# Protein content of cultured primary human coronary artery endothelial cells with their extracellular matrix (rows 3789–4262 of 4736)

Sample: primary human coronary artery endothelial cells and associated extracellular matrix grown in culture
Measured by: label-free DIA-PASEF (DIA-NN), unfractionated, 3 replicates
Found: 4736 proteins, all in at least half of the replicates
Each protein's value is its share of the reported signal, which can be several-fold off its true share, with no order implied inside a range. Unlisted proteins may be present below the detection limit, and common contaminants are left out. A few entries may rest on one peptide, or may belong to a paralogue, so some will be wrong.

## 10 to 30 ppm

AACS
ACAP2
ACOT8
ACSL1
ACSS2
ADAM9
ADGRE5
AFDN
ALDH3A2
ALDOB
AP3D1
AP4S1
APOO
ARHGAP31
ARHGAP35
ARMC8
ASCC3
ASF1A
ATAD1
ATP1B3
ATRN
ATXN1L
AVL9
BABAM2
BCL9L
BDH2
BHMT
BMP6
BRD9
BROX
BYSL
C17orf75
C19orf12
C1QTNF3
CACNB3
CASP8
CCDC12
CCDC9
CD276
CDC26
CDC27
CDC40
CDK12
CDK13/CDK12
CEP97
CETN2
CGGBP1
CHCHD6
CHD3
CHKB
COA4
COBLL1
COG7
COL6A3
COMMD1
COX11
COX19
COX7A2L
CPNE7
CRADD
CTCF
CTSF
CTU2
CUL3
CWF19L1
CYB5R1
DCAF6
DCUN1D1
DDRGK1
DESI2
DHX30
DHX38
DIP2B
DIPK2A
DMAP1
DNAAF2
DNLZ
DPH2
DPP4
DRAP1
DVL2/DVL3
DVL3
DYSF/MYOF
EEF1AKMT1
EFNB1
EHBP1L1/EHBP1
ELF1
ELMO2
EPHX1
EPS8
ERBIN
EXOC2
EXOC6B
EXTL2
F13A1
F8A1
FAM177A1
FARS2
FBLN7
FBXO7
FCHSD2
FGF2
FN3KRP
FRA10AC1
FTL
FTSJ3
GABPB1
GADD45GIP1
GAS2L1
GBF1
GDAP2
GET4
GINS3
GNAQ
GOLIM4
GOLPH3L
GP2
GPATCH4
GRB10
GSTM1
GTF2H2/GTF2H2C
GTF3C2
H1-0
HDAC3
HDAC6
HECTD1
HK2
HMGCS1
HPF1
HRAS/KRAS
IFT20
IL6ST
IREB2
ISG20
ITCH
JAG1
KIAA1671
KIF1B/KIF1A
KIF3A
KIFAP3
KLHL18
KNOP1
KPTN
LIMCH1
LIMK2
LLGL1
LOX
LRCH1
LRCH2
LRWD1
LTBP3
M6PR
MAGI1
MAP3K20
MAP4K5
MAT1A
MBD1
MBD3
MDC1
ME3
MED25
MFN1
MICAL3
MIER2
MIPEP
MPZL2
MRPL3
MRPL35
MRPS10
MRPS34
MRTFB
MST1
MTFR1L
MTHFS
MTMR2
MYO5A
MYO9B
MZT2A
NAA20
NAA38
NAPRT
NELFB
NHSL2
NKIRAS1
NME7
NOPCHAP1
NOTCH1
NOTCH2
NQO2
NSMCE4A
NSRP1
NT5C3B
NUDT19
NUP160
NVL
OR1D4/OR1D5
OSBPL11
OSBPL2
PACS1
PARN
PCCA
PCK2
PDPK1/PDPK2P
PHACTR4
PIBF1
PIGK
PIK3C3
PIK3R1
PIK3R4
PIP5K1A
PLA2G2D
PLAT
PLEKHA2
PLEKHA3
PLXNB1
PLXND1
PNMA2
PNPLA6
POGLUT2
POGZ
POLR3D
PPP1R3D
PPP6R3
PREX1
PRG4
PRKAB1
PRKACB
PRKD2
PRPF39
PRX
PSMB9
PSMG4
PTCD3
PTPN14
PTRH2
QRSL1
RAB8A
RABGAP1L
RAF1
RBFA
RBSN
RDH11
REEP5
REXO4
RHOB
RIN2
RIOK1
RMND5A
RNF114
RNF146
RP2
RPP30
RPP38
RRAS2
RRM2
RRP7A
SART3
SDE2
SDK2
SEC14L1
SEC22B
SEL1L
SH3RF1
SHARPIN
SIPA1
SKIC2
SLC12A2
SLC25A10
SLC7A6OS
SLMAP
SMAD2
SMC4
SMCHD1
SNIP1
SQOR
SRGAP2
STAT5B
STX2
TAMALIN
TANC1
TARBP2
TATDN3
TAX1BP1
TBRG4
TCP11L1
THUMPD3
TIMM23/TIMM23B
TNC
TNIP1
TNPO3
TOP2A/TOP2B
TOR2A
TPRKB
TRIM65
TRIO
TRMT61A
TTC5
TXLNG
UBE2C
UBE2E3/UBE2E2
UBTD2/UBTD1
UBXN2A
UPF2
USP48
VPS13C
VPS18
VPS26C
VPS39
VWA5A
WBP4
WDR55
WIZ
WWC2
XPOT
YJU2
ZC3H13
ZC3H7A
ZCCHC10
ZFAND3
ZFP91
ZMAT3
ZNHIT3

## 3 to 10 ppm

ACSF3
ADAM15
ADAMTS1
ANKRD40
ANKS1A
APAF1
APBA3
APOOL
ARAF
ARFRP1
ARHGEF17
ARIH2
ATG101
ATP6V1C1
ATPAF1
BAG4
BRAP
CABLES1
CAMSAP2
CASKIN2
CBL
CDC23
CDKAL1
CEP41
CEP55
CHFR
CNOT9
COL12A1
CSTF2T
CTBS
CXXC1
CYRIB
DEF8
DHX16
DNAAF5
DNAJB2
DOCK10
DTD1
ECSIT
EIF2B1
EIF2B5
FAM120B
FAM76B
FARP1
FECH
FGFR1
FOXC1
FSD1
FTSJ1
GEMIN5
GGACT
GINS4
GIPC2
GOLGA5
GPR107
GSTM2
GTF3C6
H6PD
HEATR3
HMBOX1
HPDL
ID1
IMP4
IPO8/IPO7
KCTD9
KDM3B
LIG1
MAFG
MAIP1
MBLAC1
MED17
MED8
MEGF6
MEPCE
MFN2
MFSD10
MIA
MLST8
MMS19
MON2
MOV10
MPHOSPH8
MRPS18A
MRTFA
MSH6
NDUFA7
NEO1
NFATC1
NFIC/NFIA
NFKBIA
NHLRC3
NOC4L
NSUN4
NT5C3A
NUDT15
OCRL
OSBPL6
OXR1
PDCD1LG2
PHETA2
PHYKPL
PLEKHA5
PLS1
POLR3G
PPM1B
PPP4R3A
PSMB10
PTEN
PTP4A1
PUM2
RAB13
RAB3IP
RABIF
RAPGEF2
RIDA
RNF34
RPL7L1
RPS6KB1
RPS6KC1
SAMD4B
SENP3
SHBG
SHPK
SMYD3
SNX30
SPATS2L
SUN2
SYNC
TCF12
TDP2
TERF2
TMED5
TMEM167A
TRAF6
TRAFD1
TRAPPC6A
TSEN15
TXNL4B
UBA7
USHBP1
UTP3
VPS51
VPS8
WDHD1
WDR20
WDR41
WDR75
YEATS2
ZMIZ1
ZNHIT2
ZW10
ZWILCH